Negative-mode lipidome of the olfactory bulb in aged C57BL/6N mice

Olfactory bulbs were taken from PBS-perfused male and female C57BL/6N mice aged 92 weeks, as part of a ten-region brain atlas. Lipids were extracted with methanol and methyl tert-butyl ether and profiled by reversed-phase LC-MS in negative ion mode.

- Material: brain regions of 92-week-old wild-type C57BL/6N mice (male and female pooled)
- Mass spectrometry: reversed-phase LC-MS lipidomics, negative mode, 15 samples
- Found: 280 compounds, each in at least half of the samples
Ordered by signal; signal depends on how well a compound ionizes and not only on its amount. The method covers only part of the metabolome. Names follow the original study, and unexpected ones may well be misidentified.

FA 18:0; Arachidonic acid; PE 18:0_22:6; PI 18:0_20:4; Docosahexaenoic acid; PE 18:0_20:4; PS 18:0_22:6; PE O-40:7; PE O-41:2 or PE P-41:1; PE O-36:3 or PE P-36:2; PC 34:1; GlcCer 18:1;O2/24:1; PE P-34:1 or PE O-34:2; PE P-36:1 or PE O-36:2; PE 18:0_18:1; Cer 36:1;O2; PE O-40:8 or PE P-40:7; PE O-38:3 or PE P-38:2; PE 18:1_18:1; PS 18:0_18:1; PE O-38:6 or PE P-38:5; PE 16:0_18:1; PI 16:0_20:4; PI 18:0_22:6; PE P-38:4 or PE O-38:5; PE 18:1_20:4; PE 18:1_22:6; PE O-40:6 or PE P-40:5; PE 18:0_22:4.
PE O-38:5 or PE P-38:4; PC 38:6; PI 18:1_20:4; PE O-38:2 or PE P-38:1; PC 36:4; FA 22:4; PI 16:0_22:6; PG 16:0_18:1; PS 18:1_18:1; FA 20:1; PC 38:4; PE O-36:5 or PE P-36:4; Linoleic acid; Cer 42:2;O2; PS 18:0_20:4; PI 16:0_18:1; Palmitoleic acid; GlcCer 18:1;O2/22:0; SM 42:2;O2; PE 22:4_22:6; PI 16:0_16:0; PC 36:2; PS 16:0_18:1; Margaric acid; PI 18:0_22:4; Dihomo-gamma-linolenic acid; PC 34:2; Arachidic acid; PG 22:6_22:6.
Cer 38:1;O2; GlcCer 41:1;O2; Cer 34:1;O2; PE 16:0_22:4; PE O-39:7 or PE P-39:6; LPE 20:4; PI 16:0_20:1; FA 24:0; OxPS 18:0_20:5+3O; Cholesterol sulfate; PE 18:1_20:2 or PE 20:1_18:2; PE O-42:7 or PE P-42:6; PG 18:0_20:4; PE O-16:0_18:1; PE O-18:0_20:4; PE O-34:1 or PE P-34:0; PE O-16:0_20:4; LPI 18:0; PE 18:1_20:1; Nervonic acid; Behenic acid; Pentadecylic acid; PE O-32:1 or PE P-32:0; FA 20:3; PE O-34:3 or PE P-34:2; LPE 22:4; PE O-40:3 or PE P-40:2; PE P-40:5 or PE O-40:6; PS 18:0_20:3.
FA 22:5; PE 20:0_20:4; PE 18:0_20:1; FA 20:2; PE P-38:3 or PE O-38:4; PE O-36:2 or PE P-36:1; GlcCer 34:2;O2; GlcCer 38:1;O2; Cer 40:1;O2; Erucic acid; PE O-40:7 or PE P-40:6; PE O-16:0_22:4; PE 18:0_22:5; PG 16:0_16:0; PE O-42:6 or PE P-42:5; PE 20:1_20:4; Lauric acid; PE O-42:5 or PE P-42:4; PC O-34:1; PE O-40:5 or PE P-40:4; PE P-40:4 or PE O-40:5; PG 16:0_20:4; PE O-18:0_22:4; PE O-38:7 or PE P-38:6; PE O-40:9 or PE P-40:8; SM 38:1;O2; PE O-18:0_18:1; PS O-16:1_22:6 or PS P-16:0_22:6; PC 40:4.
FA 23:0; PE 34:2; FA 24:4; PS 22:6_22:6; FA 9:0; EPA; PI 18:1_22:6; PE O-38:4 or PE P-38:3; PE O-40:2 or PE P-40:1; PE 16:0_16:0; OxPE 18:1_20:3+1O; FA 17:1; PE O-35:2 or PE P-35:1; PS 18:0_22:5; PE O-37:7 or PE P-37:6; PE 18:2_20:4; PG 18:0_18:1; PS 16:0_20:4; PC 38:2; PC O-34:2; PS 18:0_20:1; Cerotic acid; PE 17:0_22:6; PE O-18:0_20:1; PE O-39:5 or PE P-39:4; PG 18:1_18:1; PS 22:4_22:6; PI 18:0_18:2; FA 19:0.
PS 40:7; PE 16:0_16:1; PE O-32:2 or PE P-32:1; PI 16:0_18:2; PI 17:0_20:4; PE O-42:8 or PE P-42:7; FA 22:3; PC 38:3; PS 16:0_22:5; PG 20:4_22:6; PI 20:1_20:4; PE 20:4_22:4; PS 18:1_20:1; PS 15:1_18:1; LPI 16:0; LPI 20:4; PE O-37:3 or PE P-37:2; SM 40:1;O2: found in 14 of 15; PE O-40:4 or PE P-40:3; FA 19:1; PE O-37:5 or PE P-37:4; FA 25:0; PE O-36:1 or PE P-36:0; FA 21:0; PE O-42:3 or PE P-42:2; Cer 34:0;O2; PS 17:0_18:1; LPS 22:6; SM 36:2;O2.
PE 20:0_22:6; Capric acid; PI 16:0_20:3; PG 18:1_20:4; PE O-37:2 or PE P-37:1; PS 17:1_18:1; PI 18:2_20:4; PE P-39:1 or PE O-39:2; FA 26:1; LPG 18:1; PE 18:0_20:2; FA 24:6; PG 16:0_22:6; PS 18:1_22:1; PE O-36:4 or PE P-36:3; Cer 40:2;O2; PS 20:1_22:6; PI 16:0_20:5; Montanic acid; PS 22:5_22:6; PE 18:1_18:3; PG 20:4_20:4; PS 22:0_18:1; FA 15:0; PE O-36:7 or PE P-36:6; PE 18:1_22:1; PI 18:0_22:5; LPC 18:0; SM 42:3;O2.
GM3 36:1;O2; PS O-19:0_18:1; PE 18:0_22:1; PI O-18:1_20:4 or PI P-18:0_20:4; SM 36:0;O2; PI 18:0_20:1; PE O-38:1 or PE P-38:0; LPE 22:5: found in 14 of 15; PE 19:0_20:4; PI 20:4_20:4; PS 20:4_22:6; PS 18:1_24:1; PG 17:0_18:1; LPG 22:6; PS 20:4_20:4; PG 18:0_22:6; PS O-18:1_22:6 or PS P-18:0_22:6; PI O-16:0_20:4; PE 17:1_18:1; PE O-36:6 or PE P-36:5; PE O-35:3 or PE P-35:2; LPS 18:0; PI 19:0_20:4; PE O-22:2_22:4 or PE P-22:1_22:4; FA 13:0; FA 22:2; PI 20:3_20:4; Physeteric acid; PE 34:3.
PG 18:1_18:2; FA 18:2; LPI 22:6; PI 17:0_22:6; PG 16:1_18:1; PG 18:1_22:6; PI O-18:0_20:4; PE 18:1_24:1; PI 20:4_22:6; PE O-33:2 or PE P-33:1; FA 24:5; PG 22:4_22:6; PE 24:0_18:1; PE O-38:8 or PE P-38:7; PE O-42:4 or PE P-42:3; PC O-36:5; PE 14:0_22:6; PI O-16:0_22:6; PA 16:0_18:1: found in 14 of 15; Linolenic acid; PE O-17:0_22:6; PC O-36:4; FA 21:1; PC O-36:3; PI 14:0_16:0; PE 36:0; FA 24:2; PE O-32:3 or PE P-32:2: found in 13 of 15; PG 22:5_22:6.
Cer 34:2;O2; PI O-18:2_20:4 or PI P-18:1_20:4; LPS 18:1: found in 14 of 15; FA 11:0; FA 16:3; Cer 42:1;O2; PE 18:1_19:1; PE O-42:2 or PE P-42:1; PE 23:0_18:1; PS 41:6; FA 16:2; Cer 40:0;O2: found in 12 of 15; FA 15:1: found in 14 of 15; PG 16:0_17:0: found in 11 of 15; PE O-18:0_22:1: found in 12 of 15; PE 20:1_20:2 or PE 18:1_22:2; PE O-18:0_20:0: found in 13 of 15; Cer 32:1;O2: found in 12 of 15; FAHFA 18:0/2:0: found in 14 of 15.

Docosahexaenoate- and arachidonate-containing PE, PS and PI species are prominent. Hexosylceramide 24:1, a myelin-associated glycolipid, ranks lower here than in brainstem regions, which fits the bulb's lower white-matter content.